**Il27ra – Interleukin-27 receptor subunit alpha, Mus musculus**

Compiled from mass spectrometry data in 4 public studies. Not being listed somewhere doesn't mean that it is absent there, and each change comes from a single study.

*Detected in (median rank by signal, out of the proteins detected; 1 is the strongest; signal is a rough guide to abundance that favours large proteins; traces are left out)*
γδT17 cells | #3800 of 6100 (1 study)
CD8+ T cells | #4100 of 6500 (1 study)

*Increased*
CD3/CD28 activation for 48 h vs non-stimulated, empty vector [primary CD4+ T cells from mice transduced with an empty vector]: 1.9-fold (n=4)
IL-4 vs untreated [cultured primary mouse mast cells]: 1.7-fold (n=4)
IgE and IL-4 vs untreated [cultured primary mouse mast cells]: 2-fold (n=4)
IL-4 and IL-33 vs untreated [cultured primary mouse mast cells]: 2.2-fold (n=4)
IgE, IL-4 and IL-33 vs untreated [cultured primary mouse mast cells]: 1.8-fold (n=4)